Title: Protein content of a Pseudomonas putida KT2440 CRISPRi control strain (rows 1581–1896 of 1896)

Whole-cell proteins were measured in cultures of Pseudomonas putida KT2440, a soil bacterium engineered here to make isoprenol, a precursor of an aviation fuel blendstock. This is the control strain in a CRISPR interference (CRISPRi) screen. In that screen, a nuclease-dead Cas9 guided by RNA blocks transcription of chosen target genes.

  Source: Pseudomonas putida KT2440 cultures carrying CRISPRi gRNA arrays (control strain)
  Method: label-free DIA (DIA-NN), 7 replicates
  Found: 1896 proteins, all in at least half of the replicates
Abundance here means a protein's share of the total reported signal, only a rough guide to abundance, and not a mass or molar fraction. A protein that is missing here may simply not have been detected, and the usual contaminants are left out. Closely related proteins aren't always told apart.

rank,gene,description,abundance (ppm),found_in
1581,PP_0178,"Efflux transporter, membrane fusion protein, putative",17,7/7
1582,PP_5305,Epimerase/dehydratase-related protein,17,6/7
1583,nhaP2,K(+)/H(+) antiporter NhaP2,17,6/7
1584,PP_1806,Arabinose 5-phosphate isomerase,17,7/7
1585,PP_0521,Uncharacterized protein,17,7/7
1586,PP_3135,"Glycosyl transferase, putative",17,6/7
1587,PP_3629,PhnB-like domain-containing protein,17,6/7
1588,PP_5267,Cytochrome c5,17,7/7
1589,PP_1126,"Hydrolase, putative",17,7/7
1590,PP_2668,"ABC efflux transporter, ATP-binding protein",17,5/7
1591,estC,Carboxylesterase,17,6/7
1592,PP_4932,D-arabinose 1-dehydrogenase,17,6/7
1593,fliA,RNA polymerase sigma factor FliA,17,7/7
1594,katA,Catalase,17,7/7
1595,PP_2700,AhpC/TSA family protein,17,7/7
1596,PP_4761,"Hydrolase, haloacid dehalogenase-like family",17,6/7
1597,xenA,Xenobiotic reductase A,17,6/7
1598,PP_4987,"Chemotaxis protein, putative",17,7/7
1599,rlmD,23S rRNA (uracil(1939)-C(5))-methyltransferase RlmD,17,7/7
1600,PP_3092,Type IV / VI secretion system DotU domain-containing protein,17,6/7
1601,tolR,Biopolymer transport protein TolR,16,7/7
1602,recB,RecBCD enzyme subunit RecB,16,7/7
1603,PP_3091,ImcF-like family protein,16,5/7
1604,PP_1617,"Esterase, putative",16,6/7
1605,PP_4669,OmpA family protein,16,7/7
1606,PP_5133,DUF2868 domain-containing protein,16,7/7
1607,hisE,Phosphoribosyl-ATP pyrophosphatase,16,7/7
1608,rnhA,Ribonuclease HI,16,7/7
1609,PP_3627,Uncharacterized protein,16,6/7
1610,PP_0439,Sporulation domain-containing protein,16,6/7
1611,rsmJ,Ribosomal RNA small subunit methyltransferase J,16,7/7
1612,ttg2E,Toluene-tolerance protein,16,6/7
1613,PP_3598,gamma-glutamyl-gamma-aminobutyrate hydrolase,16,6/7
1614,PP_0619,"Branched-chain amino acid ABC transporter, periplasmic amino acid-binding protein",16,7/7
1615,PP_4002,"ATPase, AAA family",16,7/7
1616,glpD,Glycerol-3-phosphate dehydrogenase,16,7/7
1617,PP_4994,TonB C-terminal domain-containing protein,15,7/7
1618,PP_2325,2-dehydropantoate 2-reductase,15,6/7
1619,PP_2942,Response regulator,15,5/7
1620,PP_0790,Inner membrane protein AmpE,15,7/7
1621,PP_3125,"Transcriptional regulator, Cro/CI family",15,7/7
1622,ccmE,Cytochrome c-type biogenesis protein CcmE,15,7/7
1623,PP_2424,"RNA 2',3'-cyclic phosphodiesterase",15,6/7
1624,PP_3370,"Oxidoreductase, aldo/keto reductase family",15,6/7
1625,ccmF,Cytochrome c-type biogenesis protein CcmF,15,5/7
1626,cdsA,Phosphatidate cytidylyltransferase,15,7/7
1627,PP_2032,"ATPase, putative",15,6/7
1628,waaG,Lipopolysaccharide core biosynthesis protein WaaG,15,6/7
1629,folK-1,2-amino-4-hydroxy-6-hydroxymethyldihydropteridine pyrophosphokinase,15,4/7
1630,PP_0357,ACT domain protein,15,7/7
1631,rbsK,Ribokinase,15,7/7
1632,PP_0359,Stress response kinase A,14,7/7
1633,PP_4589,D-isomer specific 2-hydroxyacid dehydrogenase family protein,14,7/7
1634,PP_4652,"Membrane protein, putative",14,7/7
1635,PP_1983,Sensory box protein,14,5/7
1636,PP_2345,PepSY domain-containing protein,14,7/7
1637,PP_4983,Flavin-containing monamine oxidase family protein,14,7/7
1638,PP_0509,Uncharacterized protein,14,7/7
1639,PP_3033,"Pyocin R2_PP, transcriptional repressor, CI/C2 family",14,7/7
1640,PP_1526,"Beta-(1-3)-glucosyl transferase, putative",14,5/7
1641,PP_4109,Uncharacterized protein,14,6/7
1642,PP_4151,Excisionase domain protein,14,7/7
1643,PP_0490,"Formate dehydrogenase, iron-sulfur subunit",14,7/7
1644,csuC,Type 1 pili usher pathway chaperone CsuC,14,7/7
1645,cmoA,Carboxy-S-adenosyl-L-methionine synthase,14,5/7
1646,PP_3192,YheO domain-containing protein,14,6/7
1647,PP_1201,Bacterial virulence domain-containing protein,14,7/7
1648,PP_4985,Ribosomal RNA small subunit methyltransferase E,14,7/7
1649,htpX,Protease HtpX,14,5/7
1650,PP_3484,Response regulator,14,7/7
1651,glxR,2-hydroxy-3-oxopropionate reductase,13,7/7
1652,PP_0983,LPS export ABC transporter permease LptG,13,7/7
1653,PP_1498,"Lipoprotein, putative",13,7/7
1654,PP_4593,DUF465 domain-containing protein,13,6/7
1655,PP_4197,"Transcriptional regulator, GntR family",13,4/7
1656,PP_4232,Cytochrome c family protein,13,5/7
1657,exbB,Ferric siderophore transport system protein ExbB,13,6/7
1658,pilG,Type IV pili response regulator PilG,13,7/7
1659,PP_1743,Sodium:solute symporter family protein,13,6/7
1660,PP_1497,"Transcriptional regulator, TetR family",13,7/7
1661,zwf-3,Glucose-6-phosphate 1-dehydrogenase,13,6/7
1662,PP_1633,Quorum-sensing-regulated virulence factor,13,7/7
1663,PP_4954,Uncharacterized protein,13,6/7
1664,PP_1901,UPF0434 protein PP_1901,13,5/7
1665,PP_4289,Cytochrome c domain-containing protein,12,7/7
1666,PP_4923,Outer membrane efflux protein,12,6/7
1667,PP_3364,Response regulator,12,7/7
1668,PP_4585,"RNA methyltransferase, TrmH family",12,7/7
1669,copA,Copper resistance protein A,12,7/7
1670,PP_2487,Aldehyde dehydrogenase family protein,12,7/7
1671,PP_3950,Methyl-accepting chemotaxis transducer,12,7/7
1672,PP_5067,"Potassium efflux system protein KefA, putative",12,7/7
1673,wbpY,Glycosyl transferase WbpY,12,6/7
1674,PP_0335,Glutathione S-transferase family protein,12,6/7
1675,PP_5203,5-formyltetrahydrofolate cyclo-ligase,12,6/7
1676,PP_4824,Sensor histidine kinase/response regulator,12,6/7
1677,PP_4308,"Transcriptional regulator, AsnC family",12,7/7
1678,envZ,Histidine kinase,12,7/7
1679,bioH,Biotin biosynthesis protein BioH,12,7/7
1680,PP_0883,"Porin, putative",12,7/7
1681,PP_1142,DUF2288 domain-containing protein,12,7/7
1682,PP_0695,Uncharacterized protein,12,4/7
1683,PP_1135,Uncharacterized protein,12,7/7
1684,PP_1819,Methyl-accepting chemotaxis transducer,12,6/7
1685,PP_1077,Cys-tRNA(Pro)/Cys-tRNA(Cys) deacylase,12,5/7
1686,PP_4249,KANL3/Tex30 alpha/beta hydrolase-like domain-containing protein,12,5/7
1687,flgF,Flagellar basal-body rod protein FlgF,12,5/7
1688,tpm,Thiopurine S-methyltransferase,12,6/7
1689,PP_2884,"Transcriptional regulator, putative",12,7/7
1690,greB,Transcription elongation factor GreB,12,7/7
1691,PP_3122,"CoA-transferase, subunit A, putative",12,7/7
1692,PP_1269,Universal stress protein family,12,7/7
1693,PP_1842,"Glutamine amidotransferase, class I",11,6/7
1694,cioA,"Ubiquinol oxidase subunit I, cyanide insensitive",11,7/7
1695,PP_2669,"Outer membrane protein, putative",11,5/7
1696,PP_4582,Uncharacterized protein,11,7/7
1697,lpxH,"UDP-2,3-diacylglucosamine hydrolase",11,6/7
1698,PP_5202,Cell division protein ZapA,11,6/7
1699,PP_4313,Peptidyl-prolyl cis-trans isomerase,11,5/7
1700,PP_3024,ATP-binding protein,11,5/7
1701,PP_2533,D-isomer specific 2-hydroxyacid dehydrogenase family protein,11,5/7
1702,PP_1202,"Membrane protein, putative",11,7/7
1703,PP_0820,"Acetyltransferase, GNAT family",11,6/7
1704,rbsR,Ribose operon repressor,11,7/7
1705,PP_3546,Sensory box histidine kinase/response regulator,11,5/7
1706,PP_1907,"Hydrolase, haloacid dehalogenase-like family",11,4/7
1707,hyi,Hydroxypyruvate isomerase,11,7/7
1708,PP_1598,Zinc metalloprotease,11,7/7
1709,PP_3093,Type VI secretion system baseplate subunit TssK,11,7/7
1710,PP_0416,Phosphoglycolate phosphatase,11,6/7
1711,PP_2806,"Transcriptional regulator, TetR family",11,7/7
1712,PP_1648,Uncharacterized protein,11,7/7
1713,PP_1775,Metallo-beta-lactamase family protein,11,4/7
1714,nnrD,ADP-dependent (S)-NAD(P)H-hydrate dehydratase,11,6/7
1715,PP_4424,"Transcriptional regulator, AsnC family",10,7/7
1716,PP_0353,Exonuclease,10,4/7
1717,PP_4508,"Transcriptional regulator, AraC family",10,6/7
1718,PP_5330,Major facilitator family transporter,10,7/7
1719,PP_2380,Transporter,10,4/7
1720,PP_3361,"Aminotransferase, class III",10,4/7
1721,arcD,Arginine/ornithine antiporter,10,4/7
1722,PP_2893,Translocation and assembly module TamB C-terminal domain-containing protein,10,5/7
1723,PP_4460,"Transcriptional regulator, LysR family",10,5/7
1724,PP_0244,Thioesterase domain-containing protein,10,5/7
1725,nlpD,Lipoprotein NlpD,9.9,7/7
1726,PP_0226,"Cysteine ABC transporter, permease protein, putative",9.9,6/7
1727,PP_0203,"Tabtoxinine-beta-lactam limiting dipeptidase, putative",9.8,5/7
1728,mutL,DNA mismatch repair protein MutL,9.7,6/7
1729,PP_0595,"Transcriptional regulator, LysR family",9.6,6/7
1730,ftsI,Penicillin-binding protein 3,9.6,6/7
1731,PP_0262,Thioesterase putative domain-containing protein,9.5,7/7
1732,uhpA,DNA-binding response regulator UhpA,9.4,6/7
1733,PP_1146,Lipoprotein,9.4,7/7
1734,clpS,ATP-dependent Clp protease adapter protein ClpS,9.4,6/7
1735,dadX,"Alanine racemase, catabolic",9.3,6/7
1736,PP_1122,OmpA family protein,9.3,7/7
1737,PP_0299,Uncharacterized protein,9.2,6/7
1738,PP_4168,Lipase,9.2,5/7
1739,gacA,DNA-binding response regulator GacA,9.1,7/7
1740,PP_1899,ExbD/TolR family protein,9.1,7/7
1741,PP_0580,MaoC domain protein,9.1,6/7
1742,PP_0707,"Membrane protein, putative",9,6/7
1743,PP_3998,Glutathione S-transferase domain protein,9,6/7
1744,pqqD1,PqqA binding protein 1,9,6/7
1745,PP_2912,RIO1/ZK632.3/MJ0444 family protein,8.9,6/7
1746,PP_3170,"Transcriptional regulator, LysR family",8.9,5/7
1747,PP_3669,"Transcriptional regulator, LysR family",8.9,5/7
1748,PP_2739,"Sensory box protein, putative",8.8,7/7
1749,PP_3136,Serine acetyltransferase,8.8,6/7
1750,PP_1642,DNA-3-methyladenine glycosylase I,8.7,5/7
1751,hrpB,ATP-dependent helicase HrpB,8.6,7/7
1752,PP_4643,Xanthine/uracil permease family protein,8.6,4/7
1753,PP_1941,HTH tetR-type domain-containing protein,8.6,5/7
1754,PP_3720,"NAD(P)H quinone oxidoreductase, putative",8.6,5/7
1755,queC,7-cyano-7-deazaguanine synthase,8.4,5/7
1756,PP_1970,"Lipoprotein, putative",8.3,5/7
1757,recD,RecBCD enzyme subunit RecD,8.3,7/7
1758,PP_3758,Response regulator/sensor histidine kinase,8.3,7/7
1759,PP_0918,"3-beta hydroxysteroid dehydrogenase/isomerase family protein, putative",8.2,4/7
1760,PP_4844,"Branched-chain amino acid ABC transporter, ATP-binding protein, putative",8.2,5/7
1761,PP_1528,Fe-S metabolism associated domain-containing protein,8.1,5/7
1762,PP_0064,TPR domain protein,8.1,6/7
1763,ilvA-1,L-threonine dehydratase,8.1,5/7
1764,PP_3923,Phosphoglycerate mutase family protein,8.1,5/7
1765,argC2,N-acetyl-gamma-glutamyl-phosphate reductase 2,8.1,5/7
1766,PP_3138,VirK domain protein,8,6/7
1767,hsdR,"Type I restriction-modification system, R subunit",8,7/7
1768,PP_3108,Rhs-related protein,8,7/7
1769,selU,tRNA 2-selenouridine synthase,8,4/7
1770,waaC,Heptosyltransferase I,8,7/7
1771,radA,DNA repair protein radA,7.9,5/7
1772,PP_2023,Glutathione S-transferase family protein,7.9,7/7
1773,PP_3569,"Quinate dehydrogenase (Pyrroloquinoline-quinone), putative",7.9,6/7
1774,hutH,Histidine ammonia-lyase,7.9,5/7
1775,PP_5157,Conserved domain protein,7.9,7/7
1776,PP_1759,DSBA-like thioredoxin domain-containing protein,7.8,6/7
1777,PP_0030,Histidine kinase,7.8,6/7
1778,ampC,Beta-lactamase,7.8,6/7
1779,PP_4933,Metal ABC transporter ATPase,7.7,6/7
1780,coq7,3-demethoxyubiquinol 3-hydroxylase,7.6,7/7
1781,PP_4622,"Transcriptional regulator, IclR family",7.6,5/7
1782,recC,RecBCD enzyme subunit RecC,7.6,5/7
1783,pntB,NAD(P) transhydrogenase subunit beta,7.5,4/7
1784,PP_2486,"NADH-dependent flavin oxidoreductase, Oye family",7.4,7/7
1785,PP_1363,Tetratricopeptide repeat protein,7.4,6/7
1786,PP_3896,"Transcriptional regulator, Cro/CI family",7.3,7/7
1787,ampD,N-acetyl-anhydromuramyl-L-alanine amidase AmpD,7.3,6/7
1788,PP_0997,Sigma-54 dependent transcriptional regulator/sensory box protein,7.3,7/7
1789,PP_5113,Predicted Zn-dependent peptidases,7.3,6/7
1790,wbpM,Polysaccharide biosynthesis protein,7.3,6/7
1791,PP_5144,NRDE family protein,7.3,6/7
1792,PP_2368,"Oxidoreductase, aldo/keto reductase family",7.3,5/7
1793,PP_2232,"Transcriptional regulator, Cro/CI family",7.3,6/7
1794,PP_3209,"Chlorohydrolase, putative",7.2,6/7
1795,PP_0891,Lipid/polyisoprenoid-binding YceI-like domain-containing protein,7.1,4/7
1796,PP_0134,BON domain-containing protein,7.1,5/7
1797,PP_2686,Transglutaminase-like superfamily domain protein,7.1,7/7
1798,fliI,Flagellum-specific ATP synthase FliI,7.1,5/7
1799,PP_0577,DUF4136 domain-containing protein,7,5/7
1800,recG,ATP-dependent DNA helicase RecG,7,5/7
1801,PP_2491,ThiJ/PfpI family protein,7,6/7
1802,osmC,Osmotically inducible protein OsmC,7,7/7
1803,PP_4163,DUF4892 domain-containing protein,7,5/7
1804,PP_2432,Oxygen-insensitive NAD(P)H nitroreductase,6.9,4/7
1805,PP_5012,Ubiquinone biosynthesis accessory factor UbiJ,6.8,5/7
1806,PP_2662,Porin domain-containing protein,6.8,5/7
1807,PP_3212,Rieske 2Fe-2S family protein,6.7,7/7
1808,PP_0613,Amidase family protein,6.7,6/7
1809,alr,Broad specificity amino-acid racemase,6.7,6/7
1810,PP_2740,"Transcriptional regulator, MerR family",6.6,5/7
1811,PP_4592,"Membrane protein, putative",6.5,6/7
1812,PP_3694,Restriction endonuclease type IV Mrr domain-containing protein,6.5,6/7
1813,PP_4594,"Cystathionine gamma-synthase, putative",6.4,5/7
1814,phoB,DNA-binding response regulator PhoB,6.4,4/7
1815,PP_4115,Uncharacterized protein,6.1,6/7
1816,PP_3599,5-dehydro-4-deoxyglucarate dehydratase,6.1,4/7
1817,PP_3651,Sensor histidine kinase/response regulator,6,6/7
1818,PP_5249,"Transcriptional regulator, LysR family",5.9,4/7
1819,ggt-2,Gamma-glutamyltransferase,5.9,5/7
1820,PP_0637,"ISPpu15, transposase Orf2",5.9,6/7
1821,PP_2448,Gamma-glutamylputrescine oxidase,5.9,7/7
1822,PP_2542,"Transcriptional regulator, GntR family",5.8,5/7
1823,PP_2447,Peptidase C39 family protein,5.8,7/7
1824,PP_4941,Uncharacterized protein,5.8,5/7
1825,chev-1,Chemotaxis protein CheV,5.8,7/7
1826,PP_0887,Histidine kinase,5.8,7/7
1827,PP_1576,"Immunity protein, putative",5.7,6/7
1828,copR,Transcriptional activator CopR,5.7,5/7
1829,PP_2628,"ABC transporter, ATP-binding protein",5.6,6/7
1830,PP_3126,"Polysaccharide export protein, putative",5.6,5/7
1831,PP_4428,"Amino acid ABC transporter, periplasmic amino acid-binding protein",5.5,6/7
1832,dppF,"Dipeptide ABC transporter, ATP-binding protein",5.5,5/7
1833,rlmN,Dual-specificity RNA methyltransferase RlmN,5.4,4/7
1834,holB,"DNA polymerase III, delta prime subunit",5.4,4/7
1835,gacS,Histidine kinase,5.3,7/7
1836,wbpV,UDP-sugar epimerase,5.3,5/7
1837,PP_3087,"Excinuclease ABC, A subunit, putative",5.3,5/7
1838,PP_2021,L-alpha-hydroxyglutaric acid gamma-lactonase,5.3,6/7
1839,PP_1289,UPF0246 protein PP_1289,5.2,4/7
1840,PP_2333,"Transcriptional regulator, GntR family",5.1,4/7
1841,PP_1892,Dehydrogenase,5,6/7
1842,PP_2472,"Transcriptional regulator, MerR family",5,6/7
1843,rppH,RNA pyrophosphohydrolase,5,4/7
1844,PP_0423,BPL/LPL catalytic domain-containing protein,4.9,4/7
1845,PP_3445,DUF1173 domain-containing protein,4.9,4/7
1846,PP_1843,"Magnesium/cobalt transporter, MIT family",4.9,6/7
1847,PP_2568,Ring-cleaving dioxygenase,4.8,6/7
1848,PP_2119,"ABC efflux transporter, permease/ATP-binding protein, putative",4.7,5/7
1849,PP_1961,Uncharacterized protein,4.6,6/7
1850,PP_4542,"ABC transporter, ATP-binding protein/permease protein, putative",4.6,7/7
1851,PP_3300,"Transcriptional regulator, tetR family",4.5,6/7
1852,uvrC,UvrABC system protein C,4.5,4/7
1853,cobL,"Precorrin-6Y C5,15-methyltransferase (Decarboxylating)",4.2,7/7
1854,priA,Primosomal protein N',4.2,4/7
1855,PP_4775,Glycine zipper family protein,4.1,6/7
1856,bkdR,Transcriptional regulator BkdR,4.1,4/7
1857,pcaF,Beta-ketoadipyl CoA thiolase PcaF,4,5/7
1858,PP_3650,MutT/nudix family protein,3.9,4/7
1859,cheR3,Putative methyltransferase Cher3,3.8,4/7
1860,mcpP,Methyl-accepting chemotaxis protein McpP,3.8,4/7
1861,flgE,Flagellar hook protein FlgE,3.7,4/7
1862,maf-1,dTTP/UTP pyrophosphatase,3.5,4/7
1863,galE,UDP-glucose-4-epimerase,3.4,4/7
1864,PP_3931,"Transporter, sodium/sulfate symporter family",3.3,4/7
1865,PP_2908,"Transcriptional regulator, putative",3.1,4/7
1866,PP_2125,Probable lipid kinase YegS-like,3.1,4/7
1867,PP_3558,"Amino acid transporter, periplasmic amino acid-binding protein, putative",3.1,4/7
1868,PP_4331,Chemotaxis protein,3,5/7
1869,PP_1793,"Glycosyl transferase, group 2 family protein",2.9,4/7
1870,PP_4485,"Basic amino acid ABC transporter, permease protein",2.9,6/7
1871,PP_0696,Energy transducer TonB,2.9,6/7
1872,nrdR,Transcriptional repressor NrdR,2.6,4/7
1873,PP_3960,"Transcriptional regulator, TetR family",2.6,4/7
1874,PP_2460,Inosine-uridine preferring nucleoside hydrolase,2.6,4/7
1875,PP_1128,OmpA family protein,2.5,4/7
1876,proP,Proline/betaine MFS transporter,2.5,6/7
1877,bioF,8-amino-7-oxononanoate synthase,2.3,5/7
1878,rnpA,Ribonuclease P protein component,2.2,7/7
1879,PP_3638,"Acyl-CoA dehydrogenase, putative",2.2,4/7
1880,PP_3525,FAD/FMN-containing dehydrogenase,2.2,4/7
1881,purN,Phosphoribosylglycinamide formyltransferase,2.1,4/7
1882,PP_3090,OmpA domain protein,2.1,6/7
1883,PP_4748,"Amino acid ABC transporter, periplasmic amino acid-binding protein",2,4/7
1884,wbpZ,Glycosyl transferase WbpZ,2,4/7
1885,PP_2318,"Lipase, GDSL family",2,4/7
1886,PP_0144,"Metalloprotease, insulinase family",1.9,5/7
1887,PP_5205,EVE domain-containing protein,1.5,5/7
1888,motB,Flagellar motor protein MotB,1.4,4/7
1889,kdpE,Transcriptional regulatory protein KdpE,1.3,4/7
1890,PP_4574,VWA domain-containing protein,1.2,4/7
1891,PP_2343,Zeta toxin domain-containing protein,1.1,4/7
1892,mrdA-2,Penicillin-binding protein 2,1.1,4/7
1893,cobC,Cobalamin biosynthesis protein CobC,1.1,5/7
1894,PP_0620,"Transcriptional regulator, GntR family",1,4/7
1895,pbpG,D-alanyl-D-alanine-endopeptidase,0.89,4/7
1896,PP_2652,"Hydratase/decarboxylase, putative",0.77,4/7